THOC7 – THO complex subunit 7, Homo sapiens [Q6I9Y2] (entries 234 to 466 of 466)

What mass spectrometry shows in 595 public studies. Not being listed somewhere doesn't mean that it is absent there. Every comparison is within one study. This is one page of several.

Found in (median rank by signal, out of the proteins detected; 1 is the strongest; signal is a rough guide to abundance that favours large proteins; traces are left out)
- MCF7 and T47D cells: rank 3500 of 7400 (1 study)
- iPSC-derived cardioids: rank 2800 of 4600 (1 study)
- SW480 and SW620 cells: rank 2500 of 3700 (1 study)
- cerebral organoids: rank 3400 of 6800 (5 studies, 3300 to 5000)
- LOUCY cells: rank 2500 of 3600 (1 study)
- AC16 cells: rank 3300 of 6500 (2 studies, 3300 to 3400)
- lymphoma cell lines: rank 4000 of 9100 (1 study)
- iPSC-derived retinal pigment epithelium: rank 3600 of 7600 (1 study)
- foreskin fibroblasts: rank 3600 of 7200 (1 study)
- ChiPS4 cells: rank 2600 of 3900 (1 study)
- peripheral blood AML blasts: rank 3100 of 5500 (1 study)
- HEK293 Flp-In cells: rank 3900 of 8400 (1 study)
- HFFF-TERT fibroblasts (Homo sapiens with human cytomegalovirus): rank 3200 of 5800 (1 study)
- A549 cells (Homo sapiens with Severe acute respiratory syndrome coronavirus 2): rank 3100 of 5500 (2 studies, 2300 to 4000)
- SD-1 cells: rank 3200 of 5700 (1 study)
- Mono-Mac-6 cells: rank 3300 of 6000 (1 study)
- Calu-3 cells (Homo sapiens with Severe acute respiratory syndrome coronavirus 2): rank 3700 of 7400 (3 studies, 3000 to 3800)
- dermal fibroblasts: rank 3300 of 5900 (3 studies, 2400 to 5100)
- AML cells: rank 3300 of 5800 (4 studies, 2900 to 3400)
- LNCaP cells: rank 3500 of 6600 (3 studies, 2300 to 4900)
- BT-474 cells: rank 3800 of 8000 (2 studies, 2900 to 4800)
- HT-29 cells: rank 3900 of 8300 (4 studies, 2200 to 4500)
- monocytes: rank 2700 of 3900 (1 study)
- lung: rank 4000 of 8800 (3 studies, 4000 to 4800)
- Panc-1 cells: rank 3500 of 6600 (5 studies, 2800 to 3800)
- SET-2 cells: rank 3300 of 5900 (1 study)
- lung microvascular endothelial cells: rank 2900 of 4600 (1 study)
- SUM159PT cells: rank 3300 of 6000 (4 studies, 1600 to 3700)
- iPSC-derived cardiac cells: rank 3600 of 6800 (1 study)
- HUVEC: rank 4000 of 8500 (3 studies, 3800 to 5000)
- naive T cells: rank 3200 of 5400 (1 study)
- tumor pericytes: rank 3300 of 5600 (1 study)
- glioblastoma cells: rank 4100 of 8700 (2 studies, 2700 to 5400)
- colorectal tumor: rank 3900 of 8000 (2 studies, 2600 to 5300)
- fibroblasts (Homo sapiens with Murine respirovirus): rank 3800 of 7300 (1 study)
- HLE-B3 cells: rank 3000 of 4600 (1 study)
- Caco-2 cells (Homo sapiens with Severe acute respiratory syndrome coronavirus 2): rank 3200 of 5200 (3 studies, 3100 to 3700)
- T24 cells: rank 3900 of 7700 (2 studies, 3400 to 4300)
- breast tumor: rank 3000 of 4600 (3 studies, 2300 to 4600)
- pancreatic neuroendocrine neoplasm: rank 3700 of 7000 (1 study)
- naive pluripotent stem cells: rank 2900 of 4300 (1 study)
- HCT116 cells: rank 3600 of 6700 (15 studies, middle half 3000 to 4200)
- TT cells: rank 4000 of 8100 (1 study)
- OVCAR-8 cells: rank 3400 of 6000 (1 study)
- cultured breast cell line: rank 3700 of 6900 (1 study)
- A2780 cells: rank 3900 of 7600 (2 studies, 2500 to 5300)
- peripheral blood leukemia cells: rank 3400 of 5600 (3 studies, 3100 to 3800)
- skin fibroblasts: rank 3400 of 5700 (3 studies, 2300 to 3500)
- HUVEC-CS cells: rank 3500 of 5900 (1 study)
- UM-UC-3 cells: rank 3200 of 5200 (1 study)
- A549 cells (Homo sapiens with Human adenovirus C serotype 5): rank 3400 of 5600 (1 study)
- colon cancer cells: rank 3600 of 6100 (1 study)
- SW1990 cells: rank 3800 of 7000 (1 study)
- SU.86.86 cells: rank 4000 of 7900 (1 study)
- A375 cells: rank 3600 of 6200 (8 studies, middle half 2600 to 3900)
- LM2 cells: rank 3900 of 7400 (1 study)
- iPSC-derived astrocytes (Homo sapiens with JC polyomavirus): rank 4000 of 7600 (1 study)
- iPSC-derived microglia: rank 3700 of 6700 (2 studies, 3700 to 3800)
- medulloblastoma: rank 4000 of 7700 (2 studies, 3500 to 4600)
- pancreas: rank 3600 of 6200 (1 study)
- A549 cells (Homo sapiens with Influenza B virus): rank 3400 of 5300 (1 study)
- MRC-5 cells (Homo sapiens with Simian adenovirus Y25 with Severe acute respiratory syndrome coronavirus 2): rank 3600 of 5900 (1 study)
- A549-hACE2 cells (Homo sapiens with Severe acute respiratory syndrome coronavirus 2): rank 3800 of 6700 (1 study)
- LS174T cells: rank 3600 of 6000 (1 study)
- A549-hACE2 cells: rank 3800 of 6700 (1 study)
- aortic endothelial cells: rank 4300 of 8600 (1 study)
- iPSC-derived endothelial cells: rank 3800 of 6700 (1 study)
- Merkel cell carcinoma xenograft tumor (Homo sapiens with Mus musculus): rank 4900 of 11000 (1 study)
- pluripotent stem cells: rank 3500 of 5600 (1 study)
- cancer-associated fibroblasts: rank 3900 of 6700 (2 studies, 3800 to 3900)
- astrocytes: rank 3500 of 5600 (1 study)
- choroid plexus organoids: rank 3800 of 6300 (1 study)
- JJN-3 cells: rank 4400 of 8400 (1 study)
- COR-L24 cells: rank 4400 of 8500 (1 study)
- kidney tubular epithelial cells: rank 4600 of 9200 (1 study)
- GAMG cells: rank 4000 of 7000 (2 studies, 3900 to 4100)
- HaCaT cells: rank 4100 of 7500 (4 studies, 2600 to 5000)
- MCF10A cells: rank 4100 of 7300 (4 studies, 980 to 4800)
- hTERT RPE-1 cells: rank 4100 of 7100 (3 studies, 2600 to 4700)
- kidney tubules: rank 3400 of 5000 (1 study)
- brain endothelial cells: rank 4400 of 8500 (1 study)
- SCaBER cells: rank 3600 of 5400 (1 study)
- GSC456 glioblastoma stem cells: rank 4100 of 7000 (1 study)
- CD4+CCR6- T cells: rank 3500 of 5000 (1 study)
- BJ-5ta cells: rank 3900 of 6400 (1 study)
- differentiated neural progenitor cells: rank 3800 of 5900 (1 study)
- synovial membrane: rank 4100 of 7000 (1 study)
- NCI-H1568 cells: rank 4100 of 7200 (1 study)
- KM12C cells: rank 4000 of 6800 (1 study)
- valve interstitial cells: rank 4300 of 7600 (1 study)
- ovarian tumor: rank 4200 of 7300 (3 studies, 3900 to 4300)
- ovarian clear cell carcinoma cells: rank 3900 of 6100 (1 study)
- cardiac endothelial cells: rank 4500 of 8400 (1 study)
- OV81.2 cells: rank 4200 of 7200 (1 study)
- endothelial colony forming cells: rank 4500 of 8300 (1 study)
- A-498 cells: rank 4300 of 7400 (1 study)
- peripheral blood mononuclear cells: rank 3900 of 6100 (4 studies, 2700 to 4500)
- liver sinusoidal endothelial cells: rank 4100 of 6800 (1 study)
- jejunal enterocytes: rank 3900 of 6200 (1 study)
- transplanted colon organoids: rank 4100 of 6700 (1 study)
- MRC-5 cells: rank 3800 of 5900 (1 study)
- A549-ACE2 cells (Homo sapiens with Severe acute respiratory syndrome-related coronavirus): rank 3800 of 5700 (1 study)
- microglia: rank 4300 of 7200 (1 study)
- SKOV3-IP1 cells: rank 4000 of 6300 (1 study)
- NB1 cells: rank 4600 of 8300 (2 studies, 3700 to 5500)
- medulloblastoma tumor: rank 4600 of 8300 (1 study)
- brain microvascular endothelial cells: rank 4100 of 6500 (2 studies, 3200 to 5000)
- PC-3 cells: rank 4400 of 7500 (4 studies, 3300 to 5200)
- LGG275 astrocytoma cells: rank 3700 of 5300 (1 study)
- SW1463 cells: rank 4700 of 8600 (1 study)
- umbilical vein endothelial cells: rank 3900 of 5900 (2 studies, 3600 to 4200)
- iPSC-derived myoblasts: rank 3900 of 5700 (1 study)
- cardiac organoids: rank 4100 of 6600 (1 study)
- iPSC-derived neurons: rank 4200 of 6800 (6 studies, 2600 to 5400)
- lentoid bodies: rank 4800 of 8700 (1 study)
- LPS141 cells: rank 4200 of 6600 (1 study)
- SK-MEL-2 cells: rank 4200 of 6600 (1 study)
- NCI-H929 cells: rank 4800 of 8500 (1 study)
- MV4-11 cells: rank 4200 of 6700 (5 studies, 1800 to 4400)
- jejunal mucosa: rank 4200 of 6400 (1 study)
- kidney: rank 4200 of 6400 (1 study)
- KM12L4a cells: rank 3900 of 5600 (1 study)
- DKFZ-BT40 cells: rank 3900 of 5600 (1 study)
- 1BR3-hTERT cells: rank 4500 of 7400 (1 study)
- NCI-H2030 cells: rank 4200 of 6200 (1 study)
- kidney endothelial cells: rank 4900 of 8500 (1 study)
- iPSC-derived macrophages: rank 5100 of 9100 (1 study)
- neural stem cells: rank 4900 of 8400 (2 studies, 3600 to 6200)
- HaCaT cells (Homo sapiens with Human alphaherpesvirus 1): rank 4300 of 6600 (1 study)
- liver endothelial cells: rank 4900 of 8400 (1 study)
- enteroids: rank 4200 of 6300 (1 study)
- WM239A cells: rank 4500 of 7200 (1 study)
- lung endothelial cells: rank 5000 of 8500 (1 study)
- patient-derived tumoroids: rank 4400 of 6600 (1 study)
- mammary xenograft tumor (Homo sapiens with Mus musculus): rank 4900 of 8100 (1 study)
- LX-2 cells: rank 4700 of 7300 (2 studies, 4200 to 5100)
- fibroblasts (Homo sapiens with human cytomegalovirus): rank 4500 of 6600 (1 study)
- skin organoid epidermis: rank 4600 of 7100 (1 study)
- AGS cells: rank 4400 of 6500 (2 studies, 3600 to 5300)
- renal proximal tubular epithelial cells: rank 4800 of 7500 (1 study)
- renal proximal tubular epithelial cells (Homo sapiens with BK polyomavirus): rank 4800 of 7500 (1 study)
- jejunal enteroids: rank 4600 of 6700 (1 study)
- prostate cancer organoids: rank 4700 of 7100 (1 study)
- GP2d cells: rank 4600 of 6700 (1 study)
- NCI-H660 cells: rank 5500 of 9500 (1 study)
- blood outgrowth endothelial cells: rank 5200 of 8300 (1 study)
- LS1034 cells: rank 5100 of 7900 (1 study)
- RC-K8 cells: rank 5100 of 7800 (1 study)
- IMR-90 cells: rank 5000 of 7500 (1 study)
- urothelial cells (Homo sapiens with BK polyomavirus): rank 5100 of 7500 (1 study)
- urothelial cells: rank 5200 of 7500 (1 study)
- iPSC-derived dopaminergic neurons: rank 5800 of 8800 (1 study)

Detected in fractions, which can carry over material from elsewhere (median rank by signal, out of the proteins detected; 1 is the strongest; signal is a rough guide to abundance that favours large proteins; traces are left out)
- HEK293 cells, Sarkosyl-soluble fraction: rank 590 of 3300 (1 study)
- HEK293 cells, nucleoplasm: rank 690 of 4000 (1 study)
- HEK293T cells, extracellular vesicles: rank 870 of 4200 (1 study)
- HAP1 cells, nucleus: rank 670 of 2400 (1 study)
- RPE1 cells, chromatin: rank 960 of 4600 (1 study)
- HEK293 cells, chromatin: rank 1000 of 4500 (1 study)
- MDA-MB-231 cells, nucleus: rank 1100 of 4600 (1 study)
- HEK293T cells, microsomes: rank 1400 of 6400 (1 study)
- foreskin fibroblasts, nucleus: rank 1200 of 4500 (1 study)

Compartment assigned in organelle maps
- nucleus: U2OS cells, NCI-H1568 cells, NCI-H1975 cells, NCI-H727 cells, Flp-In 293 cells, HEK293 cells, SGBS adipocytes, SGBS preadipocytes, iNeurons

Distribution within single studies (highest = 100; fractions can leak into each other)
- HT-29 cells 100, induced pluripotent stem cells 80, RKO cells 49
- ML-2 cells 100, RS4;11 cells 77, Kasumi-1 cells 73, OCI-AML3 cells 66, down to SET-2 cells 35
- induced pluripotent stem cells 100, iPSC-derived endothelial cells 16, HUVEC 12
- MIA PaCa-2 cells 100, PANC-1 cells 20, SW1990 cells 18, HPAC cells 17, down to AsPC-1 cells 9
- fractions of neural stem cells: nucleus 100, cytosol 46, whole 34
- fractions of HEK293T cells: microsomes 100, whole 62, REEP5-positive ER membrane vesicles 27

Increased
- SARS-CoV-2 infection vs mock — primary human brain astrocytes cultured from healthy cortical tissue — 1.5× (n=3)
- HIV-1 and SARS-CoV-2 co-infection vs mock — primary human brain astrocytes cultured from healthy cortical tissue — 1.7× (n=3)
- orthochromatic stage vs polychromatophilic stage — FACS-sorted erythroid cells from in vitro differentiation of human CD34+ hematopoietic stem and progenitor cells — 2.5× (n=4)
- BRG1 knockout after 8 months vs early time point — human HCT116 colorectal cancer cells — 1.7× (n=2)
- heat shock followed by recovery vs control — crude chromatin fraction of human HEK293 cells — 1.9× (n=3)
- MRPS27 knockout vs wild type — human HEK293 cells — 1.7× (n=4)
- iPSC 201B7 vs parental dermal fibroblasts — human induced pluripotent stem cells 201B7 vs human dermal fibroblasts HDF1388 in culture — 2.2× (n=3)
- day 7 of differentiation vs day 0 iPSCs — human Ff-I01 iPSCs differentiated into hepatocyte-like cells in 2D culture — 1.3× (n=3)
- day 17 of differentiation vs day 0 iPSCs — human Ff-I01 iPSCs differentiated into hepatocyte-like cells in 2D culture — 1.7× (n=2)
- hepatocellular carcinoma tumor vs adjacent non-tumor tissue — liver tissue from patients with hepatocellular carcinoma — 2.1× (n=124)
- MVA infection (12 h) vs mock-infected (12 h) — PMA-differentiated human THP-1 macrophages — 1.4× (n=2)

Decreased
- osteogenic induction for 14 days vs growth medium (day 0), mock control cells — human ASC/TERT1 adipose-derived mesenchymal stem cells carrying an empty vector — 1.7× (n=3)
- cortical organoids (IDMA medium) vs undifferentiated iPSCs — 10-week cortical organoids differentiated from human induced pluripotent stem cells vs human induced pluripotent stem cells (UCLiOO017-A-1 line) — 3.7× (n=3)
- LIN28B siRNA vs non-targeting control siRNA — human Daoy medulloblastoma cells — 1.9× (n=3)
- HNF4A DNA-binding domain deletion vs wild type, at day 16 — immature hepatocytes (day 16 of differentiation) derived from human embryonic stem cells — 1.8× (n=4)
- ionizing radiation-induced senescence vs proliferating cells — human hTERT RPE-1 retinal pigment epithelial cells — 2.6× (n=4)
- day 1 vs day 0 of neuronal differentiation — H9 human embryonic stem cells differentiating into induced neurons by NGN2 induction — 1.8× (n=2)
- day 2 vs day 0 of neuronal differentiation — H9 human embryonic stem cells differentiating into induced neurons by NGN2 induction — 2.2× (n=2)
- day 4 vs day 0 of neuronal differentiation — H9 human embryonic stem cells differentiating into induced neurons by NGN2 induction — 2.1× (n=2)
- day 6 vs day 0 of neuronal differentiation — H9 human embryonic stem cells differentiating into induced neurons by NGN2 induction — 1.8× (n=2); this study has 3 more such comparisons
- iPSC-derived endothelial cells (day 21) vs undifferentiated iPSCs — human iPSC-derived endothelial cells vs human induced pluripotent stem cells — 5.2× (n=3)
- day 17 of differentiation vs day 0 — human induced pluripotent stem cells differentiated into keratinocytes in culture — 1.6× (n=5)
- day 7 of neuronal differentiation vs undifferentiated iPSCs — human KOLF2.1J iPSCs differentiated into neurons in culture — 1.6× (n=5)
- day 10 of neuronal differentiation vs undifferentiated iPSCs — human KOLF2.1J iPSCs differentiated into neurons in culture — 2.3× (n=5)
- day 14 of neuronal differentiation vs undifferentiated iPSCs — human KOLF2.1J iPSCs differentiated into neurons in culture — 3× (n=5)
- day 21 of neuronal differentiation vs undifferentiated iPSCs — human KOLF2.1J iPSCs differentiated into neurons in culture — 2.2× (n=5)
- day 28 of neuronal differentiation vs undifferentiated iPSCs — human KOLF2.1J iPSCs differentiated into neurons in culture — 3× (n=5)
- palbociclib (7 days) vs DMSO, in serum-containing medium — human MDA-MB-231 breast cancer cells — 1.5× (n=2)
- palbociclib (7 days) vs DMSO, serum-free medium for the last 24 h — human MDA-MB-231 breast cancer cells — 1.3× (n=3)
- radioresistant vs parental (radiosensitive) — human MDA-MB-231 triple-negative breast cancer cells — 2.2× (n=3)
- wheldone (1 µM, 24 h) vs DMSO — human OV231 ovarian cancer cells — 1.6× (n=3)
- PC3 prostate cancer cells vs benign RWPE-1 cells, both in MEM — human PC3 prostate cancer cells vs human RWPE-1 benign prostate epithelial cells — 1.7× (n=3)
- day 8 vs day 0 of neuronal induction, 2D culture — human ReNcell neural stem cells differentiated into neurons — 1.6× (n=2)
- day 18 vs day 0 of neuronal induction, 2D culture — human ReNcell neural stem cells differentiated into neurons — 2.4× (n=2)
- aging vs control — human WI-38 fibroblast cells — 1.9×

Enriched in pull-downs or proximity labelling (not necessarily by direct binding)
- BirA*-ARGLU1 pull-down vs BirA* alone, both vehicle-treated — BioID streptavidin pull-downs of BirA*-ARGLU1 from human Flp-In T-REx 293 cells vs streptavidin pull-downs of BirA* control from human Flp-In T-REx 293 cells — quantified only in ARGLU1 vehicle (n=2)
- anti-IGF2BP3 pull-down vs control IgG, DMSO vehicle — anti-IGF2BP3 or control IgG immunoprecipitates from human HCT116 cells — quantified only in IGF2BP3 DMSO (n=3)
- anti-IGF2BP3 pull-down vs control IgG, tunicamycin — anti-IGF2BP3 or control IgG immunoprecipitates from human HCT116 cells — quantified only in IGF2BP3 tunicamycin (n=3)
- full-length MAGOH pull-down vs anti-FLAG control — anti-FLAG pull-downs from human HEK-293 cells — quantified only in MAGOH full length (n=3)
- FLAG-TTC30B pull-down vs untagged Cas9 control pull-down — anti-FLAG pull-downs from human HEK293T cells — quantified only in FLAG-TTC30B (n=6)
- FLAG-TTC30B pull-down vs untagged control — anti-FLAG pull-downs from human HEK293T cells, serum starved for 16 h — quantified only in FLAG-TTC30B (n=6)
- Flag-YTHDC1 pull-down vs empty vector pull-down — anti-FLAG pull-downs from human HEK293T cells — 9× (n=3)
- C/EBPα p42-BirA vs BirA alone — neutravidin pull-downs of biotinylated proteins from human NB4 cells expressing BirA ligase — 3.7× (n=8)
- C/EBPα p30-BirA vs BirA alone — neutravidin pull-downs of biotinylated proteins from human NB4 cells expressing BirA ligase — 3.7× (n=4)
- TurboID-RPA2 with blue light vs TurboID-mCherry-Cry2 with blue light — streptavidin pull-downs of biotinylated proteins from human U-2 OS cells expressing TurboID-RPA2-mCherry-Cry2 vs streptavidin pull-downs of biotinylated proteins from human U-2 OS cells expressing TurboID-mCherry-Cry2 — 2.1× (n=6, technical repeats)
- TurboID-RPA2 dark vs TurboID-mCherry-Cry2 control — streptavidin pull-downs of biotinylated proteins from human U-2 OS cells expressing TurboID-RPA2-mCherry-Cry2 vs streptavidin pull-downs of biotinylated proteins from human U-2 OS cells expressing TurboID-mCherry-Cry2 — 2.5× (n=6, technical repeats)
- TurboID-TAp53β pull-down vs TurboID alone — streptavidin pull-downs from human U2OS Flp-In T-REx cells expressing TurboID fusions, induced with tetracycline for 24 h — 4.3× (n=3)
- TurboID-Δ133p53α pull-down vs TurboID alone — streptavidin pull-downs from human U2OS Flp-In T-REx cells expressing TurboID fusions, induced with tetracycline for 24 h — 3.2× (n=3)
- MCL1 pull-down vs control IgG, in control siRNA cells — immunoprecipitates from human U2OS cells — 13× (n=3)
- MCL1 pull-down vs control IgG, in HUWE1 siRNA cells — immunoprecipitates from human U2OS cells — 14× (n=3)

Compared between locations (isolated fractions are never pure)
- blood outgrowth endothelial cells vs umbilical vein endothelial cells, both untreated — Homo sapiens — 1.9× lower (n=3)
- cancer-associated fibroblasts vs cancer cell lines — Homo sapiens — 1.8× lower (n=3)
- nucleus vs cytosol, resting cells — Homo sapiens CD4+ T cells — 12× higher (n=3)
- nucleus vs cytoplasm in mock-infected cells — Homo sapiens cultured cells — 110× higher (n=4)
- supermeres vs extracellular vesicle pellet, 2D culture — conditioned medium of human DiFi colorectal cancer cells — quantified only in EV pellet 2D (n=3)
- fibroblasts vs iPSCs — Homo sapiens — 1.6× lower (n=3)
- foreskin fibroblasts vs H9 embryonic stem cells — Homo sapiens — 1.3× lower (n=3)
- nuclear vs cytoplasmic fraction, mock-infected — Homo sapiens foreskin fibroblasts — quantified only in Nucleus mock (n=3)
- nuclear fraction vs cytoplasmic fraction — Homo sapiens HEK293F cells — 9.6× higher (n=4)
- microsomes vs cell lysate — human HEK293T cells expressing cleavable epitope-tagged REEP5 — 1.5× higher (n=3)
- HUVECs vs iPSCs — Homo sapiens — 8.1× lower (n=3)
- CD44-negative GLAST-negative oligodendrocyte-like cells vs CD44-positive GLAST-positive astrocyte-like cells — sorted cells of the IDH1-mutant astrocytoma-derived line LGG275 after growth factor withdrawal — 1.7× higher (n=3)
- nucleus vs whole cell input — human neural stem cells — 2.9× higher (n=4)
- nucleus vs cytosol — human neural stem cells — 2.2× higher (n=4)
- RKO cells vs iPSCs — Homo sapiens — 1.6× lower (n=3)